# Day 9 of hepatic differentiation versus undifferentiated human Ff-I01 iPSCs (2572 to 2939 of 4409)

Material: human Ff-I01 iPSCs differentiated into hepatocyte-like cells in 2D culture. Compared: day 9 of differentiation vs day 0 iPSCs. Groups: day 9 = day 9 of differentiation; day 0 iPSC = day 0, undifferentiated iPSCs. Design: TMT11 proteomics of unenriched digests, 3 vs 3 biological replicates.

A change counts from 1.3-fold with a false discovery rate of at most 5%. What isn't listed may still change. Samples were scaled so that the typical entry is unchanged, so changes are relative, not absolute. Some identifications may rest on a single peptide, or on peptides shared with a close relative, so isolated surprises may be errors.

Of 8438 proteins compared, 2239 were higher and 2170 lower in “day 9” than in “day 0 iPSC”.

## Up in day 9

| Gene | Description | Fold change |
| --- | --- | --- |
| AMOTL2 | Angiomotin-like protein 2 | 2-fold |
| PRAF2 | PRA1 family protein 2 | 2-fold |
| PCBP4 | Poly(rC)-binding protein 4 | 2-fold |
| SCAMP4 | Secretory carrier-associated membrane protein 4 | 2-fold |
| RDH14 | Retinol dehydrogenase 14 | 2-fold |
| BCL7A | B-cell CLL/lymphoma 7 protein family member A | 2-fold |
| MMTAG2 | Multiple myeloma tumor-associated protein 2 | 2-fold |
| MFAP3 | Microfibril-associated glycoprotein 3 | 2-fold |
| CRTAP | Cartilage-associated protein | 2-fold |
| FOXP4 | Forkhead box protein P4 | 2-fold |
| ARGLU1 | Arginine and glutamate-rich protein 1 | 2-fold |
| ST14 | Suppressor of tumorigenicity 14 protein | 2-fold |
| MFSD1 | Lysosomal dipeptide transporter MFSD1 | 2-fold |
| RAB20 | Ras-related protein Rab-20 | 2-fold |
| SRSF8 | Serine/arginine-rich splicing factor 8 | 2-fold |
| NAGA | Alpha-N-acetylgalactosaminidase | 2-fold |
| MIPOL1 | Mirror-image polydactyly gene 1 protein | 2-fold |
| RNF11 | RING finger protein 11 | 2-fold |
| COLGALT1 | Procollagen galactosyltransferase 1 | 2-fold |
| TPRN | Taperin | 2-fold |
| POM121C | Nuclear envelope pore membrane protein POM 121C | 2-fold |
| LGMN | Legumain | 2-fold |
| BNIP1 | Vesicle transport protein SEC20 | 2-fold |
| YIF1A | Protein YIF1A | 1.9-fold |
| UBE2J1 | Ubiquitin-conjugating enzyme E2 J1 | 1.9-fold |
| ZNF627 | Zinc finger protein 627 | 1.9-fold |
| CD46 | Membrane cofactor protein | 1.9-fold |
| GALNT12 | Polypeptide N-acetylgalactosaminyltransferase 12 | 1.9-fold |
| SEMA7A | Semaphorin-7A | 1.9-fold |
| FADS1 | Acyl-CoA (8-3)-desaturase | 1.9-fold |
| GGCX | Vitamin K-dependent gamma-carboxylase | 1.9-fold |
| PANX1 | Pannexin-1 | 1.9-fold |
| AGFG2 | Arf-GAP domain and FG repeat-containing protein 2 | 1.9-fold |
| SMPD2 | Sphingomyelin phosphodiesterase 2 | 1.9-fold |
| ALCAM | CD166 antigen | 1.9-fold |
| GUK1 | Guanylate kinase | 1.9-fold |
| TMEM209 | Transmembrane protein 209 | 1.9-fold |
| GDAP2 | Ganglioside-induced differentiation-associated protein 2 | 1.9-fold |
| PPP1R18 | Phostensin | 1.9-fold |
| UTRN | Utrophin | 1.9-fold |
| SLC26A11 | Sodium-independent sulfate anion transporter | 1.9-fold |
| SMPDL3A | Cyclic GMP-AMP phosphodiesterase SMPDL3A | 1.9-fold |
| KDM5A | Lysine-specific demethylase 5A | 1.9-fold |
| DAAM1 | Disheveled-associated activator of morphogenesis 1 | 1.9-fold |
| TOLLIP | Toll-interacting protein | 1.9-fold |
| AP3B2 | AP-3 complex subunit beta-2 | 1.9-fold |
| STX7 | Syntaxin-7 | 1.9-fold |
| HSD3B7 | 3 beta-hydroxysteroid dehydrogenase type 7 | 1.9-fold |
| TMCC1 | Transmembrane and coiled-coil domains protein 1 | 1.9-fold |
| TMEM135 | Transmembrane protein 135 | 1.9-fold |
| SPCS3 | Signal peptidase complex subunit 3 | 1.9-fold |
| TLN2 | Talin-2 | 1.9-fold |
| WDFY3 | WD repeat and FYVE domain-containing protein 3 | 1.9-fold |
| RAB35 | Ras-related protein Rab-35 | 1.9-fold |
| STRA6 | Stimulated by retinoic acid gene 6 protein homolog | 1.9-fold |
| UBE2G2 | Ubiquitin-conjugating enzyme E2 G2 | 1.9-fold |
| MRGBP | MRG/MORF4L-binding protein | 1.9-fold |
| CCNT1 | Cyclin-T1 | 1.9-fold |
| NKX2-8 | Homeobox protein Nkx-2.8 | 1.9-fold |
| SPR | Sepiapterin reductase | 1.9-fold |
| ZSCAN25 | Zinc finger and SCAN domain-containing protein 25 | 1.9-fold |
| C19orf47 | Uncharacterized protein C19orf47 | 1.9-fold |
| ZNF611 | Zinc finger protein 611 | 1.9-fold |
| SAP18 | Histone deacetylase complex subunit SAP18 | 1.9-fold |
| LCLAT1 | Lysocardiolipin acyltransferase 1 | 1.9-fold |
| ZDHHC6 | Palmitoyltransferase ZDHHC6 | 1.9-fold |
| LMCD1 | LIM and cysteine-rich domains protein 1 | 1.9-fold |
| ARHGAP31 | Rho GTPase-activating protein 31 | 1.9-fold |
| SNX13 | Sorting nexin-13 | 1.9-fold |
| SEPT8 | Septin-8 | 1.9-fold |
| MINPP1 | Multiple inositol polyphosphate phosphatase 1 | 1.9-fold |
| FGFR2 | Fibroblast growth factor receptor 2 | 1.9-fold |
| STX8 | Syntaxin-8 | 1.9-fold |
| ASAH1 | Acid ceramidase | 1.9-fold |
| CASKIN2 | Caskin-2 | 1.9-fold |
| EPHA2 | Ephrin type-A receptor 2 | 1.9-fold |
| CLK3 | Dual specificity protein kinase CLK3 | 1.9-fold |
| FAM118A | Protein FAM118A | 1.9-fold |
| CLTB | Clathrin light chain B | 1.9-fold |
| C6orf203 | Uncharacterized protein C6orf203 | 1.9-fold |
| TOR1B | Torsin-1B | 1.9-fold |
| GHDC | GH3 domain-containing protein | 1.9-fold |
| FDFT1 | Squalene synthase | 1.9-fold |
| DGCR2 | Integral membrane protein DGCR2/IDD | 1.9-fold |
| USP20 | Ubiquitin carboxyl-terminal hydrolase 20 | 1.9-fold |
| RAB27A | Ras-related protein Rab-27A | 1.9-fold |
| RIT1 | GTP-binding protein Rit1 | 1.9-fold |
| GPD2 | Glycerol-3-phosphate dehydrogenase, mitochondrial | 1.9-fold |
| DNAJB9 | DnaJ homolog subfamily B member 9 | 1.9-fold |
| SLC12A2 | Solute carrier family 12 member 2 | 1.9-fold |
| ADAMTS7 | A disintegrin and metalloproteinase with thrombospondin motifs 7 | 1.9-fold |
| LYRM9 | LYR motif-containing protein 9 | 1.9-fold |
| REXO1 | RNA exonuclease 1 homolog | 1.9-fold |
| TXNIP | Thioredoxin-interacting protein | 1.9-fold |
| PLP2 | Proteolipid protein 2 | 1.9-fold |
| FZD6 | Frizzled-6 | 1.9-fold |
| VMP1 | Vacuole membrane protein 1 | 1.9-fold |
| PAQR7 | Membrane progestin receptor alpha | 1.9-fold |
| SLC33A1 | Acetyl-coenzyme A transporter 1 | 1.9-fold |
| PRPF3 | U4/U6 small nuclear ribonucleoprotein Prp3 | 1.9-fold |
| PDCD7 | Programmed cell death protein 7 | 1.9-fold |
| SNX16 | Sorting nexin-16 | 1.9-fold |
| LRATD2 | Protein LRATD2 | 1.9-fold |
| MROH1 | Maestro heat-like repeat-containing protein family member 1 | 1.9-fold |
| BAZ1B | Tyrosine-protein kinase BAZ1B | 1.9-fold |
| MAFG | Transcription factor MafG | 1.9-fold |
| CIBAR1 | CBY1-interacting BAR domain-containing protein 1 | 1.9-fold |
| TAOK3 | Serine/threonine-protein kinase TAO3 | 1.9-fold |
| NUCB1 | Nucleobindin-1 | 1.9-fold |
| ABCB10 | ATP-binding cassette sub-family B member 10, mitochondrial | 1.9-fold |
| DMD | Dystrophin | 1.9-fold |
| G6PC3 | Glucose-6-phosphatase 3 | 1.9-fold |
| DIDO1 | Death-inducer obliterator 1 | 1.9-fold |
| LMAN1 | Protein ERGIC-53 | 1.9-fold |
| LMNB1 | Lamin-B1 | 1.9-fold |
| CTNNA1 | Catenin alpha-1 | 1.9-fold |
| HSPA13 | Heat shock 70 kDa protein 13 | 1.9-fold |
| FDXR | NADPH:adrenodoxin oxidoreductase, mitochondrial | 1.9-fold |
| HDGFL3 | Hepatoma-derived growth factor-related protein 3 | 1.9-fold |
| GDE1 | Glycerophosphodiester phosphodiesterase 1 | 1.9-fold |
| NAA60 | N-alpha-acetyltransferase 60 | 1.9-fold |
| AGO3 | Protein argonaute-3 | 1.9-fold |
| PPP1R3D | Protein phosphatase 1 regulatory subunit 3D | 1.9-fold |
| SCO2 | Protein SCO2 homolog, mitochondrial | 1.9-fold |
| ZDHHC20 | Palmitoyltransferase | 1.9-fold |
| PTGR3 | Prostaglandin reductase 3 | 1.9-fold |
| ERCC4 | DNA repair endonuclease XPF | 1.9-fold |
| SLC12A9 | Solute carrier family 12 member 9 | 1.9-fold |
| PIGS | GPI-anchor transamidase component PIGS | 1.9-fold |
| GLMP | Glycosylated lysosomal membrane protein | 1.9-fold |
| FIZ1 | Flt3-interacting zinc finger protein 1 | 1.9-fold |
| MED12 | Mediator of RNA polymerase II transcription subunit 12 | 1.9-fold |
| RAB33B | Ras-related protein Rab-33B | 1.9-fold |
| POFUT2 | GDP-fucose protein O-fucosyltransferase 2 | 1.9-fold |
| NRAS | GTPase NRas | 1.9-fold |
| ZBTB7A | Zinc finger and BTB domain-containing protein 7A | 1.9-fold |
| CDKN1B | Cyclin-dependent kinase inhibitor 1B | 1.9-fold |
| ZNF518B | Zinc finger protein 518B | 1.9-fold |
| VTI1B | Vesicle transport through interaction with t-SNAREs homolog 1B | 1.9-fold |
| MAN2B2 | Alpha-mannosidase | 1.9-fold |
| DPM3 | Dolichol-phosphate mannosyltransferase subunit 3 | 1.9-fold |
| MAP7D1 | MAP7 domain-containing protein 1 | 1.9-fold |
| CBY1 | Protein chibby homolog 1 | 1.9-fold |
| BCR | Breakpoint cluster region protein | 1.9-fold |
| NUDT4 | Diphosphoinositol polyphosphate phosphohydrolase 2 | 1.9-fold |
| REEP4 | Receptor expression-enhancing protein 4 | 1.9-fold |
| PICALM | Phosphatidylinositol-binding clathrin assembly protein | 1.9-fold |
| ARVCF | Armadillo repeat protein deleted in velo-cardio-facial syndrome | 1.9-fold |
| PLA2G12A | Group XIIA secretory phospholipase A2 | 1.9-fold |
| SMIM7 | Small integral membrane protein 7 | 1.9-fold |
| SCAMP2 | Secretory carrier-associated membrane protein 2 | 1.9-fold |
| COMTD1 | Catechol O-methyltransferase domain-containing protein 1 | 1.9-fold |
| TNK1 | Non-receptor tyrosine-protein kinase TNK1 | 1.9-fold |
| GOLGA2 | Golgin subfamily A member 2 | 1.9-fold |
| RAP1B | Ras-related protein Rap-1b | 1.9-fold |
| GOSR1 | Golgi SNAP receptor complex member 1 | 1.8-fold |
| SLC25A13 | Electrogenic aspartate/glutamate antiporter SLC25A13, mitochondrial | 1.8-fold |
| CDK6 | Cyclin-dependent kinase 6 | 1.8-fold |
| NOP10 | H/ACA ribonucleoprotein complex subunit 3 | 1.8-fold |
| FGFR3 | Fibroblast growth factor receptor 3 | 1.8-fold |
| TOM1L2 | TOM1-like protein 2 | 1.8-fold |
| ZNF768 | Zinc finger protein 768 | 1.8-fold |
| DNAJB14 | DnaJ homolog subfamily B member 14 | 1.8-fold |
| KIAA1549 | UPF0606 protein KIAA1549 | 1.8-fold |
| TOMM20 | Mitochondrial import receptor subunit TOM20 homolog | 1.8-fold |
| IKZF4 | Zinc finger protein Eos | 1.8-fold |
| TAF1 | Transcription initiation factor TFIID subunit 1 | 1.8-fold |
| CERS4 | Ceramide synthase 4 | 1.8-fold |
| RAC3 | Ras-related C3 botulinum toxin substrate 3 | 1.8-fold |
| INTS12 | Integrator complex subunit 12 | 1.8-fold |
| ACSL3 | Fatty acid CoA ligase Acsl3 | 1.8-fold |
| EDEM2 | alpha-1,2-Mannosidase | 1.8-fold |
| SS18L1 | Calcium-responsive transactivator | 1.8-fold |
| RAB7A | Ras-related protein Rab-7a | 1.8-fold |
| AKAP8L | A-kinase anchor protein 8-like | 1.8-fold |
| SLC2A13 | Proton myo-inositol cotransporter | 1.8-fold |
| PPP1R9B | Neurabin-2 | 1.8-fold |
| MAPRE3 | Microtubule-associated protein RP/EB family member 3 | 1.8-fold |
| STX5 | Syntaxin-5 | 1.8-fold |
| SFXN1 | Sideroflexin-1 | 1.8-fold |
| SNIP1 | Smad nuclear-interacting protein 1 | 1.8-fold |
| PLEKHA3 | Pleckstrin homology domain-containing family A member 3 | 1.8-fold |
| PRKAB2 | 5'-AMP-activated protein kinase subunit beta-2 | 1.8-fold |
| CHPT1 | Cholinephosphotransferase 1 | 1.8-fold |

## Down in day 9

| Gene name | Protein | Fold change |
| --- | --- | --- |
| DHX36 | ATP-dependent RNA helicase DHX36 | 1.8-fold |
| MX1 | Interferon-induced GTP-binding protein Mx1 | 1.8-fold |
| RANGRF | Ran guanine nucleotide release factor | 1.8-fold |
| UBE2D1 | Ubiquitin-conjugating enzyme E2 D1 | 1.8-fold |
| TBC1D2B | TBC1 domain family member 2B | 1.8-fold |
| DNAJA2 | DnaJ homolog subfamily A member 2 | 1.8-fold |
| DTYMK | Thymidylate kinase | 1.8-fold |
| YTHDC2 | 3'-5' RNA helicase YTHDC2 | 1.8-fold |
| ZZEF1 | Zinc finger ZZ-type and EF-hand domain-containing protein 1 | 1.8-fold |
| IFT140 | Intraflagellar transport protein 140 homolog | 1.8-fold |
| LAGE3 | EKC/KEOPS complex subunit LAGE3 | 1.8-fold |
| CLIP2 | CAP-Gly domain-containing linker protein 2 | 1.8-fold |
| TGIF1 | Homeobox protein TGIF1 | 1.8-fold |
| PANK3 | Pantothenate kinase 3 | 1.8-fold |
| DTD1 | D-aminoacyl-tRNA deacylase 1 | 1.8-fold |
| SAV1 | Protein salvador homolog 1 | 1.8-fold |
| WASF3 | Actin-binding protein WASF3 | 1.8-fold |
| USP5 | Ubiquitin carboxyl-terminal hydrolase 5 | 1.8-fold |
| F8A1 | 40-kDa huntingtin-associated protein | 1.8-fold |
| LGALSL | Galectin-related protein | 1.8-fold |
| KRTCAP3 | Keratinocyte-associated protein 3 | 1.8-fold |
| RPL6 | Large ribosomal subunit protein eL6 | 1.8-fold |
| SNRPD1 | Small nuclear ribonucleoprotein Sm D1 | 1.8-fold |
| UBE2Z | Ubiquitin-conjugating enzyme E2 Z | 1.8-fold |
| EIF2A | Eukaryotic translation initiation factor 2A | 1.8-fold |
| FAAP100 | Fanconi anemia core complex-associated protein 100 | 1.8-fold |
| CETN3 | Centrin-3 | 1.8-fold |
| CNDP2 | Cytosolic non-specific dipeptidase | 1.8-fold |
| RPS4X | Small ribosomal subunit protein eS4, X isoform | 1.8-fold |
| FBXO2 | F-box only protein 2 | 1.8-fold |
| CYB5R4 | Cytochrome b5 reductase 4 | 1.8-fold |
| ARHGEF26 | Rho guanine nucleotide exchange factor 26 | 1.8-fold |
| NMT1 | Glycylpeptide N-tetradecanoyltransferase 1 | 1.8-fold |
| METTL3 | N(6)-adenosine-methyltransferase catalytic subunit METTL3 | 1.8-fold |
| APOC4-APOC2 | Apolipoprotein C-II | 1.8-fold |
| DUS3L | tRNA-dihydrouridine(47) synthase [NAD(P)(+)]-like | 1.8-fold |
| CCNT2 | Cyclin-T2 | 1.8-fold |
| HTT | Huntingtin | 1.8-fold |
| RPA2 | Replication protein A 32 kDa subunit | 1.8-fold |
| DDX20 | Probable ATP-dependent RNA helicase DDX20 | 1.8-fold |
| POMP | Proteasome maturation protein | 1.8-fold |
| PUS1 | tRNA pseudouridine synthase | 1.8-fold |
| PDLIM2 | PDZ and LIM domain protein 2 | 1.8-fold |
| ZNF511 | Zinc finger protein 511 | 1.8-fold |
| RHEB | GTP-binding protein Rheb | 1.8-fold |
| ATG2B | Autophagy-related protein 2 homolog B | 1.8-fold |
| RNF181 | E3 ubiquitin-protein ligase RNF181 | 1.8-fold |
| HSP90AA1 | Heat shock protein HSP 90-alpha | 1.8-fold |
| AAR2 | Protein AAR2 homolog | 1.8-fold |
| EIF3G | Eukaryotic translation initiation factor 3 subunit G | 1.8-fold |
| CYCS | Cytochrome c | 1.8-fold |
| SRRM2 | Serine/arginine repetitive matrix protein 2 | 1.8-fold |
| SIK3 | Serine/threonine-protein kinase SIK3 | 1.8-fold |
| CD200 | OX-2 membrane glycoprotein | 1.8-fold |
| MTO1 | 5-taurinomethyluridine-[tRNA] synthase subunit MTO1, mitochondrial | 1.8-fold |
| RAI14 | Ankycorbin | 1.8-fold |
| BRAF | Serine/threonine-protein kinase B-raf | 1.8-fold |
| HMCES | Abasic site processing protein HMCES | 1.8-fold |
| DDB1 | DNA damage-binding protein 1 | 1.8-fold |
| SZRD1 | SUZ RNA-binding domain-containing | 1.8-fold |
| ANKRD28 | Serine/threonine-protein phosphatase 6 regulatory ankyrin repeat subunit A | 1.8-fold |
| TYSND1 | Peroxisomal leader peptide-processing protease | 1.8-fold |
| TPGS1 | Tubulin polyglutamylase complex subunit 1 | 1.8-fold |
| USP9Y | Ubiquitin carboxyl-terminal hydrolase 9Y | 1.8-fold |
| RBX1 | E3 ubiquitin-protein ligase RBX1 | 1.8-fold |
| PDSS2 | All trans-polyprenyl-diphosphate synthase PDSS2 | 1.8-fold |
| TDP2 | Tyrosyl-DNA phosphodiesterase 2 | 1.8-fold |
| NHS | Actin remodeling regulator NHS | 1.8-fold |
| CLIC1 | Chloride intracellular channel protein 1 | 1.8-fold |
| PPP4R3B | Serine/threonine-protein phosphatase 4 regulatory subunit 3B | 1.8-fold |
| FEZ2 | Fasciculation and elongation protein zeta-2 | 1.8-fold |
| SKIC3 | Superkiller complex protein 3 | 1.8-fold |
| SAE1 | SUMO-activating enzyme subunit 1 | 1.8-fold |
| BRCA1 | Breast cancer type 1 susceptibility protein | 1.8-fold |
| TBCC | Tubulin-specific chaperone C | 1.8-fold |
| NOSIP | Nitric oxide synthase-interacting protein | 1.8-fold |
| ELP6 | Elongator complex protein 6 | 1.8-fold |
| CLASP2 | CLIP-associating protein 2 | 1.8-fold |
| STIP1 | Stress-induced-phosphoprotein 1 | 1.8-fold |
| EIF4G1 | Eukaryotic translation initiation factor 4 gamma 1 | 1.8-fold |
| H7C0C1 | ATP synthase peripheral stalk subunit OSCP, mitochondrial | 1.8-fold |
| SETMAR | Histone-lysine N-methyltransferase SETMAR | 1.8-fold |
| COPS7A | COP9 signalosome complex subunit 7a | 1.8-fold |
| CIAO1 | Probable cytosolic iron-sulfur protein assembly protein CIAO1 | 1.7-fold |
| CRMP1 | Dihydropyrimidinase-related protein 1 | 1.7-fold |
| BZW1 | eIF5-mimic protein 2 | 1.7-fold |
| PHPT1 | 14 kDa phosphohistidine phosphatase | 1.7-fold |
| GTF2I | General transcription factor II-I | 1.7-fold |
| PA2G4 | Proliferation-associated protein 2G4 | 1.7-fold |
| USP8 | Ubiquitin carboxyl-terminal hydrolase 8 | 1.7-fold |
| RIOK2 | Serine/threonine-protein kinase RIO2 | 1.7-fold |
| BBLN | Bublin coiled-coil protein | 1.7-fold |
| RPL36 | Large ribosomal subunit protein eL36 | 1.7-fold |
| FAU | 40S ribosomal protein S30 | 1.7-fold |
| FAM193A | Protein FAM193A | 1.7-fold |
| PELO | Protein pelota homolog | 1.7-fold |
| OXR1 | Oxidation resistance protein 1 | 1.7-fold |
| NFYA | Nuclear transcription factor Y subunit alpha | 1.7-fold |
| PFDN6 | Prefoldin subunit 6 | 1.7-fold |
| GPD1L | Glycerol-3-phosphate dehydrogenase 1-like protein | 1.7-fold |
| UBE3A | Ubiquitin-protein ligase E3A | 1.7-fold |
| PRMT5 | Protein arginine N-methyltransferase 5 | 1.7-fold |
| SDC2 | Syndecan | 1.7-fold |
| DAZAP1 | DAZ-associated protein 1 | 1.7-fold |
| MON2 | Protein MON2 homolog | 1.7-fold |
| BICD2 | Protein bicaudal D homolog 2 | 1.7-fold |
| PDCD6IP | Programmed cell death 6-interacting protein | 1.7-fold |
| URI1 | Unconventional prefoldin RPB5 interactor 1 | 1.7-fold |
| DCAF1 | DDB1- and CUL4-associated factor 1 | 1.7-fold |
| DNPEP | Aspartyl aminopeptidase | 1.7-fold |
| MSH2 | DNA mismatch repair protein Msh2 | 1.7-fold |
| RBPMS2 | RNA-binding protein with multiple splicing 2 | 1.7-fold |
| SH3BP1 | SH3 domain-binding protein 1 | 1.7-fold |
| UBA2 | SUMO-activating enzyme subunit 2 | 1.7-fold |
| NDUFA11 | NADH dehydrogenase [ubiquinone] 1 alpha subcomplex subunit 11 | 1.7-fold |
| HEATR3 | HEAT repeat-containing protein 3 | 1.7-fold |
| UBE2A | Ubiquitin-conjugating enzyme E2 A | 1.7-fold |
| MME | Neprilysin | 1.7-fold |
| CDC37L1 | Hsp90 co-chaperone Cdc37-like 1 | 1.7-fold |
| ARHGEF7 | Rho guanine nucleotide exchange factor 7 | 1.7-fold |
| KDM3A | Lysine-specific demethylase 3A | 1.7-fold |
| YTHDF3 | YTH domain-containing family protein 3 | 1.7-fold |
| ALMS1 | Alstrom syndrome protein 1 | 1.7-fold |
| UHRF1BP1 | UHRF1-binding protein 1 | 1.7-fold |
| CHMP3 | Charged multivesicular body protein 3 | 1.7-fold |
| LGALS3 | Galectin-3 | 1.7-fold |
| FGD4 | FYVE, RhoGEF and PH domain-containing protein 4 | 1.7-fold |
| AHSA1 | Activator of 90 kDa heat shock protein ATPase homolog 1 | 1.7-fold |
| MTERF3 | Transcription termination factor 3, mitochondrial | 1.7-fold |
| DALRD3 | DALR anticodon-binding domain-containing protein 3 | 1.7-fold |
| FHOD1 | FH1/FH2 domain-containing protein 1 | 1.7-fold |
| YWHAE | 14-3-3 protein epsilon | 1.7-fold |
| NUBP2 | Cytosolic Fe-S cluster assembly factor NUBP2 | 1.7-fold |
| SKP2 | S-phase kinase-associated protein 2 | 1.7-fold |
| EFL1 | Elongation factor-like GTPase 1 | 1.7-fold |
| METAP1 | Methionine aminopeptidase 1 | 1.7-fold |
| TNFRSF12A | Tumor necrosis factor receptor superfamily member 12A | 1.7-fold |
| NFYB | Nuclear transcription factor Y subunit beta | 1.7-fold |
| SPRYD4 | SPRY domain-containing protein 4 | 1.7-fold |
| RPL34 | Large ribosomal subunit protein eL34 | 1.7-fold |
| RABEP1 | Rab GTPase-binding effector protein 1 | 1.7-fold |
| MTM1 | Myotubularin | 1.7-fold |
| KNSTRN | Small kinetochore-associated protein | 1.7-fold |
| RAB19 | Ras-related protein Rab-19 | 1.7-fold |
| MAP2K7 | Dual specificity mitogen-activated protein kinase kinase 7 | 1.7-fold |
| GTF2E1 | General transcription factor IIE subunit 1 | 1.7-fold |
| TPP2 | Tripeptidyl-peptidase 2 | 1.7-fold |
| PPM1J | Protein phosphatase 1J | 1.7-fold |
| SMN1 | Survival motor neuron protein | 1.7-fold |
| OCRL | Inositol polyphosphate 5-phosphatase OCRL | 1.7-fold |
| PCBP2 | Poly(rC)-binding protein 2 | 1.7-fold |
| WFIKKN1 | WAP, Kazal, immunoglobulin, Kunitz and NTR domain-containing protein 1 | 1.7-fold |
| SOD1 | Superoxide dismutase [Cu-Zn] | 1.7-fold |
| CTDP1 | RNA polymerase II subunit A C-terminal domain phosphatase | 1.7-fold |
| GLO1 | Lactoylglutathione lyase | 1.7-fold |
| SHROOM3 | Protein Shroom3 | 1.7-fold |
| TRAP1 | Heat shock protein 75 kDa, mitochondrial | 1.7-fold |
| EXOSC9 | Exosome complex component RRP45 | 1.7-fold |
| TRIO | Triple functional domain protein | 1.7-fold |
| SNX1 | Sorting nexin-1 | 1.7-fold |
| ZNF106 | Zinc finger protein 106 | 1.7-fold |
| RBCK1 | RanBP-type and C3HC4-type zinc finger-containing protein 1 | 1.7-fold |
| CCT7 | T-complex protein 1 subunit eta | 1.7-fold |
| MYL12A | Myosin regulatory light chain 12A | 1.7-fold |
| POLI | DNA polymerase iota | 1.7-fold |
| CUL4B | Cullin-4B | 1.7-fold |
| DNAJC9 | DnaJ homolog subfamily C member 9 | 1.7-fold |
| ANAPC16 | Anaphase-promoting complex subunit 16 | 1.7-fold |
| GATC | Glutamyl-tRNA(Gln) amidotransferase subunit C, mitochondrial | 1.7-fold |
| HPF1 | Histone PARylation factor 1 | 1.7-fold |
| GDPGP1 | GDP-D-glucose phosphorylase 1 | 1.7-fold |
| ANAPC4 | Anaphase-promoting complex subunit 4 | 1.7-fold |
| GCLC | Glutamate--cysteine ligase catalytic subunit | 1.7-fold |
| ZNF451 | Zinc finger protein 451 | 1.7-fold |
| RNF220 | E3 ubiquitin-protein ligase RNF220 | 1.7-fold |
| RANBP3 | Ran-binding protein 3 | 1.7-fold |
| AK6 | Adenylate kinase isoenzyme 6 | 1.7-fold |
| RPL4 | Large ribosomal subunit protein uL4 | 1.7-fold |
| HDHD1 | Pseudouridine-5-phosphatase | 1.7-fold |
| FIBP | Acidic fibroblast growth factor intracellular-binding protein | 1.7-fold |
| PLPBP | Pyridoxal phosphate homeostasis protein | 1.7-fold |
| SPINDOC | Spindlin interactor and repressor of chromatin-binding protein | 1.7-fold |
| TUBGCP3 | Gamma-tubulin complex component 3 | 1.7-fold |
| WASHC2A | WASH complex subunit 2A | 1.7-fold |